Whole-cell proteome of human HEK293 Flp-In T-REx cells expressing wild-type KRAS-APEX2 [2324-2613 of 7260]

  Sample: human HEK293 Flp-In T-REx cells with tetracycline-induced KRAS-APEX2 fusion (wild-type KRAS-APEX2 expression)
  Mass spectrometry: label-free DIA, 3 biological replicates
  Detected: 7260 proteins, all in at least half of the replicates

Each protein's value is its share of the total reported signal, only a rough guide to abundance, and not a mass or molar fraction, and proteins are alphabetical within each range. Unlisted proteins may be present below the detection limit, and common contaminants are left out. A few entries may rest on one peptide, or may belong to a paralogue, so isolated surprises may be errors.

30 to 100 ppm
  AAGAB Alpha- and gamma-adaptin-binding protein p34 [Q6PD74]
  AAR2 Protein AAR2 homolog [Q9Y312]
  ABHD10 Palmitoyl-protein thioesterase ABHD10, mitochondrial [Q9NUJ1]
  ABI1/ABI2 Abl interactor 1 [Q8IZP0]
  ACO1 Cytoplasmic aconitate hydratase [P21399]
  ACSF3 Malonate--CoA ligase ACSF3, mitochondrial [Q4G176]
  ACSL4 Long-chain-fatty-acid--CoA ligase 4 [O60488]
  ACTR1B Beta-centractin [P42025]
  ACYP1 Acylphosphatase-1 [P07311]
  ADD2 Beta-adducin [P35612]
  AFDN Afadin [P55196]
  AGL Glycogen debranching enzyme [P35573]
  AK6 Adenylate kinase isoenzyme 6 [Q9Y3D8]
  AKAP12 A-kinase anchor protein 12 [Q02952]
  AKAP8L A-kinase anchor protein 8-like [Q9ULX6]
  ALG5 Dolichyl-phosphate beta-glucosyltransferase [Q9Y673]
  ALG8 Dolichyl pyrophosphate Glc1Man9GlcNAc2 alpha-1,3-glucosyltransferase [Q9BVK2]
  ANKLE2 Ankyrin repeat and LEM domain-containing protein 2 [Q86XL3]
  AP2A2 AP-2 complex subunit alpha-2 [O94973]
  APBB1/APBB2 Amyloid beta precursor protein binding family B member 1 [O00213]
  ARFGAP3 ADP-ribosylation factor GTPase-activating protein 3 [Q9NP61]
  ARHGEF2 Rho guanine nucleotide exchange factor 2 [Q92974]
  ARL6IP5 PRA1 family protein 3 [O75915]
  ARMC1 Armadillo repeat-containing protein 1 [Q9NVT9]
  ASPSCR1 Tether containing UBX domain for GLUT4 [Q9BZE9]
  ATAD3B/ATAD3C ATPase family AAA domain-containing protein 3B [Q5T9A4]
  ATP6V0A1 V-type proton ATPase 116 kDa subunit a 1 [Q93050]
  ATP6V1H V-type proton ATPase subunit H [Q9UI12]
  BCL7B/BCL7A/BCL7C B-cell CLL/lymphoma 7 protein family member B [Q9BQE9]
  BID BH3-interacting domain death agonist [P55957]
  BRD2 Bromodomain-containing protein 2 [P25440]
  C11orf98 Uncharacterized protein C11orf98 [E9PRG8]
  C1orf43 Protein C1orf43 [Q9BWL3]
  CARS2 Probable cysteine--tRNA ligase, mitochondrial [Q9HA77]
  CASP6 Caspase-6 [P55212]
  CAT Catalase [P04040]
  CCNB1 G2/mitotic-specific cyclin-B1 [P14635]
  CD276 CD276 antigen [Q5ZPR3]
  CDC23 Cell division cycle protein 23 homolog [Q9UJX2]
  CDC42BPA Serine/threonine-protein kinase MRCK alpha [Q5VT25]
  CDK9 Cyclin-dependent kinase 9 [P50750]
  CELF2 CUGBP Elav-like family member 2 [O95319]
  CHM Rab proteins geranylgeranyltransferase component A 1 [P24386]
  CIAO1 Probable cytosolic iron-sulfur protein assembly protein CIAO1 [O76071]
  CLASP1 CLIP-associating protein 1 [Q7Z460]
  CLASP2 CLIP-associating protein 2 [O75122]
  CLCC1 Chloride channel CLIC-like protein 1 [Q96S66]
  CMSS1 Protein CMSS1 [Q9BQ75]
  CNOT10 CCR4-NOT transcription complex subunit 10 [Q9H9A5]
  COQ8A Atypical kinase COQ8A, mitochondrial [Q8NI60]
  COX7A2L Cytochrome c oxidase subunit 7A2-like, mitochondrial [O14548]
  CPD Carboxypeptidase D [O75976]
  CPSF3 Cleavage and polyadenylation specificity factor subunit 3 [Q9UKF6]
  CTH Cystathionine gamma-lyase [P32929]
  CTR9 RNA polymerase-associated protein CTR9 homolog [Q6PD62]
  CWF19L1 CWF19-like protein 1 [Q69YN2]
  DAP3 Small ribosomal subunit protein mS29 [P51398]
  DBT Lipoamide acyltransferase component of branched-chain alpha-keto acid dehydrogenase complex, mitochondrial [P11182]
  DCAF13 DDB1- and CUL4-associated factor 13 [Q9NV06]
  DCTN4 Dynactin subunit 4 [Q9UJW0]
  DDB2 DNA damage-binding protein 2 [Q92466]
  DDX41 Probable ATP-dependent RNA helicase DDX41 [Q9UJV9]
  DDX52 Probable ATP-dependent RNA helicase DDX52 [Q9Y2R4]
  DHX16 Pre-mRNA-splicing factor ATP-dependent RNA helicase DHX16 [O60231]
  DHX33 ATP-dependent RNA helicase DHX33 [Q9H6R0]
  DHX57 Putative ATP-dependent RNA helicase DHX57 [Q6P158]
  DIP2A Disco-interacting protein 2 homolog A [Q14689]
  DNA2 DNA replication ATP-dependent helicase/nuclease DNA2 [P51530]
  DNAJC11 DnaJ homolog subfamily C member 11 [Q9NVH1]
  DNAJC19 Mitochondrial import inner membrane translocase subunit TIM14 [Q96DA6]
  DNAJC3 DnaJ homolog subfamily C member 3 [Q13217]
  DNTTIP2 Deoxynucleotidyltransferase terminal-interacting protein 2 [Q5QJE6]
  DSG2 Desmoglein-2 [Q14126]
  DUS3L tRNA-dihydrouridine(47) synthase [NAD(P)(+)]-like [Q96G46]
  DVL2 Segment polarity protein dishevelled homolog DVL-2 [O14641]
  DYNC2H1 Cytoplasmic dynein 2 heavy chain 1 [Q8NCM8]
  ECI2 Enoyl-CoA delta isomerase 2 [O75521]
  ECPAS Proteasome adapter and scaffold protein ECM29 [Q5VYK3]
  EDC3 Enhancer of mRNA-decapping protein 3 [Q96F86]
  EIF4EBP1 Eukaryotic translation initiation factor 4E-binding protein 1 [Q13541]
  ELMOD2 ELMO domain-containing protein 2 [Q8IZ81]
  ELP3 Elongator complex protein 3 [Q9H9T3]
  EMC2 ER membrane protein complex subunit 2 [Q15006]
  EMC6 ER membrane protein complex subunit 6 [Q9BV81]
  EML2 Echinoderm microtubule-associated protein-like 2 [O95834]
  EPB41 Protein 4.1 [P11171]
  EXOSC7 Exosome complex component RRP42 [Q15024]
  FAH Fumarylacetoacetase [P16930]
  FAM114A2 Protein FAM114A2 [Q9NRY5]
  FAM32A Protein FAM32A [Q9Y421]
  FANCD2 Fanconi anemia group D2 protein [Q9BXW9]
  FECH Ferrochelatase, mitochondrial [P22830]
  FMR1 Fragile X messenger ribonucleoprotein 1 [Q06787]
  FNBP4 Formin-binding protein 4 [Q8N3X1]
  FOXK1 Forkhead box protein K1 [P85037]
  FTH1 Ferritin heavy chain [P02794]
  GAA Lysosomal alpha-glucosidase [P10253]
  GABPA GA-binding protein alpha chain [Q06546]
  GADD45GIP1 Large ribosomal subunit protein mL64 [Q8TAE8]
  GATAD1 GATA zinc finger domain-containing protein 1 [Q8WUU5]
  GATAD2A Transcriptional repressor p66-alpha [Q86YP4]
  GBA1 Lysosomal acid glucosylceramidase [P04062]
  GCLM Glutamate--cysteine ligase regulatory subunit [P48507]
  GEMIN4 Gem-associated protein 4 [P57678]
  GIGYF2 GRB10-interacting GYF protein 2 [Q6Y7W6]
  GINS1 DNA replication complex GINS protein PSF1 [Q14691]
  GINS4 DNA replication complex GINS protein SLD5 [Q9BRT9]
  GIPC1/GIPC3 PDZ domain-containing protein GIPC1 [O14908]
  GMFB Glia maturation factor beta [P60983]
  GMNN Geminin [O75496]
  GNL1 Guanine nucleotide-binding protein-like 1 [P36915]
  GOLPH3 Golgi phosphoprotein 3 [Q9H4A6]
  GPALPP1 GPALPP motifs-containing protein 1 [Q8IXQ4]
  GPC4 Glypican-4 [O75487]
  GPD2 Glycerol-3-phosphate dehydrogenase, mitochondrial [P43304]
  GSTK1 Glutathione S-transferase kappa 1 [Q9Y2Q3]
  GTF2A2 Transcription initiation factor IIA subunit 2 [P52657]
  GTF2F1 General transcription factor IIF subunit 1 [P35269]
  GTF3C1 General transcription factor 3C polypeptide 1 [Q12789]
  HLCS Biotin--protein ligase [P50747]
  HMGN4 High mobility group nucleosome-binding domain-containing protein 4 [O00479]
  HSP90AB2P Putative heat shock protein HSP 90-beta 2 [Q58FF8]
  HSP90AB4P Putative heat shock protein HSP 90-beta 4 [Q58FF6]
  IFT27 Intraflagellar transport protein 27 homolog [Q9BW83]
  IRAK4 Interleukin-1 receptor-associated kinase 4 [Q9NWZ3]
  IRF2BP1 Interferon regulatory factor 2-binding protein 1 [Q8IU81]
  IST1 IST1 homolog [P53990]
  ITPK1 Inositol-tetrakisphosphate 1-kinase [Q13572]
  KATNAL2 Katanin p60 ATPase-containing subunit A-like 2 [Q8IYT4]
  KDM3B Lysine-specific demethylase 3B [Q7LBC6]
  KHDRBS3 KH domain-containing, RNA-binding, signal transduction-associated protein 3 [O75525]
  KIF23 Kinesin-like protein KIF23 [Q02241]
  KRR1 KRR1 small subunit processome component homolog [Q13601]
  LAGE3 EKC/KEOPS complex subunit LAGE3 [Q14657]
  LAMTOR4 Ragulator complex protein LAMTOR4 [Q0VGL1]
  LARS2 Leucine--tRNA ligase, mitochondrial [Q15031]
  LLPH Protein LLP homolog [Q9BRT6]
  LRRK1 Leucine-rich repeat serine/threonine-protein kinase 1 [Q38SD2]
  LSM1 U6 snRNA-associated Sm-like protein LSm1 [O15116]
  MAK16 Protein MAK16 homolog [Q9BXY0]
  MAPKAPK5 MAP kinase-activated protein kinase 5 [Q8IW41]
  MAPRE3 Microtubule-associated protein RP/EB family member 3 [Q9UPY8]
  MCRIP1 Mapk-regulated corepressor-interacting protein 1 [C9JLW8]
  METTL1 tRNA (guanine-N(7)-)-methyltransferase [Q9UBP6]
  METTL5 rRNA N(6)-adenosine-methyltransferase METTL5 [Q9NRN9]
  MORC2 ATPase MORC2 [Q9Y6X9]
  MPG DNA-3-methyladenine glycosylase [P29372]
  MPRIP Myosin phosphatase Rho-interacting protein [Q6WCQ1]
  MRPL16 Large ribosomal subunit protein uL16m [Q9NX20]
  MRPL18 Large ribosomal subunit protein uL18m [Q9H0U6]
  MRPL24 Large ribosomal subunit protein uL24m [Q96A35]
  MRPL34 Large ribosomal subunit protein bL34m [Q9BQ48]
  MRPL41 Large ribosomal subunit protein mL41 [Q8IXM3]
  MRPL44 Large ribosomal subunit protein mL44 [Q9H9J2]
  MRPL49 Large ribosomal subunit protein mL49 [Q13405]
  MRPS24 Small ribosomal subunit protein uS3m [Q96EL2]
  MRPS5 Small ribosomal subunit protein uS5m [P82675]
  MT-ND1 NADH-ubiquinone oxidoreductase chain 1 [P03886]
  MT-ND4 NADH-ubiquinone oxidoreductase chain 4 [P03905]
  MTCH1 Mitochondrial carrier homolog 1 [Q9NZJ7]
  MTX1 Metaxin-1 [Q13505]
  MYO1B Unconventional myosin-Ib [O43795]
  NAPG Gamma-soluble NSF attachment protein [Q99747]
  NAPRT Nicotinate phosphoribosyltransferase [Q6XQN6]
  NDRG3 Protein NDRG3 [Q9UGV2]
  NDUFA3 NADH dehydrogenase [ubiquinone] 1 alpha subcomplex subunit 3 [O95167]
  NDUFA6 NADH dehydrogenase [ubiquinone] 1 alpha subcomplex subunit 6 [P56556]
  NDUFB3 NADH dehydrogenase [ubiquinone] 1 beta subcomplex subunit 3 [O43676]
  NDUFB5 NADH dehydrogenase [ubiquinone] 1 beta subcomplex subunit 5, mitochondrial [O43674]
  NDUFB7 NADH dehydrogenase [ubiquinone] 1 beta subcomplex subunit 7 [P17568]
  NDUFB8 NADH dehydrogenase [ubiquinone] 1 beta subcomplex subunit 8, mitochondrial [O95169]
  NDUFB9 NADH dehydrogenase [ubiquinone] 1 beta subcomplex subunit 9 [Q9Y6M9]
  NEDD4 E3 ubiquitin-protein ligase NEDD4 [P46934]
  NHLRC2 NHL repeat-containing protein 2 [Q8NBF2]
  NOL11 Nucleolar protein 11 [Q9H8H0]
  NOP14 Nucleolar protein 14 [P78316]
  NTHL1 Endonuclease III-like protein 1 [P78549]
  NUCB1 Nucleobindin-1 [Q02818]
  NUDT10/NUDT11 Diphosphoinositol polyphosphate phosphohydrolase 3-alpha [Q8NFP7]
  NUP35 Nucleoporin NUP35 [Q8NFH5]
  OGT UDP-N-acetylglucosamine--peptide N-acetylglucosaminyltransferase 110 kDa subunit [O15294]
  OSBPL2 Oxysterol-binding protein-related protein 2 [Q9H1P3]
  PAK4/PAK5 Serine/threonine-protein kinase PAK 4 [O96013]
  PALS2 Protein PALS2 [Q9NZW5]
  PARVB/PARVA Beta-parvin [Q9HBI1]
  PCK2 Phosphoenolpyruvate carboxykinase [GTP], mitochondrial [Q16822]
  PDLIM7 PDZ and LIM domain protein 7 [Q9NR12]
  PDXP Chronophin [Q96GD0]
  PELO Protein pelota homolog [Q9BRX2]
  PEX14 Peroxisomal membrane protein PEX14 [O75381]
  PEX19 Peroxisomal biogenesis factor 19 [P40855]
  PHIP PH-interacting protein [Q8WWQ0]
  PIP4K2A Phosphatidylinositol 5-phosphate 4-kinase type-2 alpha [P48426]
  PITPNA Phosphatidylinositol transfer protein alpha isoform [Q00169]
  PLBD2 Putative phospholipase B-like 2 [Q8NHP8]
  PLEC Plectin [Q15149]
  PMM2 Phosphomannomutase 2 [O15305]
  PNMA2 Paraneoplastic antigen Ma2 [Q9UL42]
  POLA1 DNA polymerase alpha catalytic subunit [P09884]
  POLR1E DNA-directed RNA polymerase I subunit RPA49 [Q9GZS1]
  POLR2H DNA-directed RNA polymerases I, II, and III subunit RPABC3 [P52434]
  POLR2L DNA-directed RNA polymerases I, II, and III subunit RPABC5 [P62875]
  POLR3F DNA-directed RNA polymerase III subunit RPC6 [Q9H1D9]
  PPCS Phosphopantothenate--cysteine ligase [Q9HAB8]
  PPIG Peptidyl-prolyl cis-trans isomerase G [Q13427]
  PPP1R10 Serine/threonine-protein phosphatase 1 regulatory subunit 10 [Q96QC0]
  PPP1R14C Protein phosphatase 1 regulatory subunit 14C [Q8TAE6]
  PPP1R2/PPP1R2B Protein phosphatase inhibitor 2 [P41236]
  PPP6R3 Serine/threonine-protein phosphatase 6 regulatory subunit 3 [Q5H9R7]
  PRKRA Interferon-inducible double-stranded RNA-dependent protein kinase activator A [O75569]
  PRMT3 Protein arginine N-methyltransferase 3 [O60678]
  PRPF38A Pre-mRNA-splicing factor 38A [Q8NAV1]
  PTGES2 Prostaglandin E synthase 2 [Q9H7Z7]
  PTK7 Inactive tyrosine-protein kinase 7 [Q13308]
  PTRH2 Peptidyl-tRNA hydrolase 2, mitochondrial [Q9Y3E5]
  PURB Transcriptional regulator protein Pur-beta [Q96QR8]
  RAB13 Ras-related protein Rab-13 [P51153]
  RAB3GAP2 Rab3 GTPase-activating protein non-catalytic subunit [Q9H2M9]
  RAB4A Ras-related protein Rab-4A [P20338]
  RABGGTA Geranylgeranyl transferase type-2 subunit alpha [Q92696]
  RABIF Guanine nucleotide exchange factor MSS4 [P47224]
  RAC3 Ras-related C3 botulinum toxin substrate 3 [P60763]
  RAD21 Double-strand-break repair protein rad21 homolog [O60216]
  RBM26 RNA-binding protein 26 [Q5T8P6]
  RBM27 RNA-binding protein 27 [Q9P2N5]
  RELA Transcription factor p65 [Q04206]
  RER1 Protein RER1 [O15258]
  RFT1 Man(5)GlcNAc(2)-PP-dolichol translocation protein RFT1 [Q96AA3]
  RIOX1 Ribosomal oxygenase 1 [Q9H6W3]
  RNF2 E3 ubiquitin-protein ligase RING2 [Q99496]
  RNF25 E3 ubiquitin-protein ligase RNF25 [Q96BH1]
  RNF40 E3 ubiquitin-protein ligase BRE1B [O75150]
  RPE Ribulose-phosphate 3-epimerase [Q96AT9]
  RPP14 Ribonuclease P protein subunit p14 [O95059]
  RPP25L Ribonuclease P protein subunit p25-like protein [Q8N5L8]
  RRP15 RRP15-like protein [Q9Y3B9]
  RSL24D1 Probable ribosome biogenesis protein RLP24 [Q9UHA3]
  RTF1 RNA polymerase-associated protein RTF1 homolog [Q92541]
  SCAF4/SCAF8 SR-related and CTD-associated factor 4 [O95104]
  SCFD1 Sec1 family domain-containing protein 1 [Q8WVM8]
  SDCBP Syntenin-1 [O00560]
  SEC62 Translocation protein SEC62 [Q99442]
  SERPINB1 Leukocyte elastase inhibitor [P30740]
  SGTB Small glutamine-rich tetratricopeptide repeat-containing protein beta [Q96EQ0]
  SH3GLB1 Endophilin-B1 [Q9Y371]
  SHTN1 Shootin-1 [A0MZ66]
  SKIC2 Superkiller complex protein 2 [Q15477]
  SKIC3 Superkiller complex protein 3 [Q6PGP7]
  SLX9 Ribosome biogenesis protein SLX9 homolog [Q9NSI2]
  SMAD5 Mothers against decapentaplegic homolog 5 [Q99717]
  SMNDC1 Survival of motor neuron-related-splicing factor 30 [O75940]
  SNTB2 Beta-2-syntrophin [Q13425]
  SNX5 Sorting nexin-5 [Q9Y5X3]
  STK24 Serine/threonine-protein kinase 24 [Q9Y6E0]
  STT3B Dolichyl-diphosphooligosaccharide--protein glycosyltransferase subunit STT3B [Q8TCJ2]
  STX17 Syntaxin-17 [P56962]
  SUCLG2 Succinate--CoA ligase [GDP-forming] subunit beta, mitochondrial [Q96I99]
  SUPV3L1 ATP-dependent RNA helicase SUPV3L1, mitochondrial [Q8IYB8]
  SURF2 Surfeit locus protein 2 [Q15527]
  TBCC Tubulin-specific chaperone C [Q15814]
  THEM6 Protein THEM6 [Q8WUY1]
  TIMM9 Mitochondrial import inner membrane translocase subunit Tim9 [Q9Y5J7]
  TMA16 Translation machinery-associated protein 16 [Q96EY4]
  TMEM160 Transmembrane protein 160 [Q9NX00]
  TMEM263 Transmembrane protein 263 [Q8WUH6]
  TMEM70 Transmembrane protein 70, mitochondrial [Q9BUB7]
  TMX3 Protein disulfide-isomerase TMX3 [Q96JJ7]
  TRIM65 E3 ubiquitin-protein ligase TRIM65 [Q6PJ69]
  TRMT6 tRNA (adenine(58)-N(1))-methyltransferase non-catalytic subunit TRM6 [Q9UJA5]
  TSNAX Translin-associated protein X [Q99598]
  TUBGCP2 Gamma-tubulin complex component 2 [Q9BSJ2]
  TXLNG Gamma-taxilin [Q9NUQ3]
  TXNDC9 Thioredoxin domain-containing protein 9 [O14530]
  UBE2D1/UBE2D4 Ubiquitin-conjugating enzyme E2 D1 [P51668]
  UNC119B/UNC119 Protein unc-119 homolog B [A6NIH7]
  UQCC2 Ubiquinol-cytochrome c reductase complex assembly factor 2 [Q9BRT2]
  UTP4 U3 small nucleolar RNA-associated protein 4 homolog [Q969X6]
  VAMP7 Vesicle-associated membrane protein 7 [P51809]
  VPS36 Vacuolar protein-sorting-associated protein 36 [Q86VN1]
  WDR26 WD repeat-containing protein 26 [Q9H7D7]
  WDR5 WD repeat-containing protein 5 [P61964]
  WDR6 tRNA (34-2'-O)-methyltransferase regulator WDR6 [Q9NNW5]
  WDR83 WD repeat domain-containing protein 83 [Q9BRX9]
  WTAP Pre-mRNA-splicing regulator WTAP [Q15007]
  YARS2 Tyrosine--tRNA ligase, mitochondrial [Q9Y2Z4]
  YES1 Tyrosine-protein kinase Yes [P07947]
  YME1L1 ATP-dependent zinc metalloprotease YME1L1 [Q96TA2]
  ZC3HAV1 Zinc finger CCCH-type antiviral protein 1 [Q7Z2W4]
  ZMYND8 MYND-type zinc finger-containing chromatin reader ZMYND8 [Q9ULU4]
  ZPR1 Zinc finger protein ZPR1 [O75312]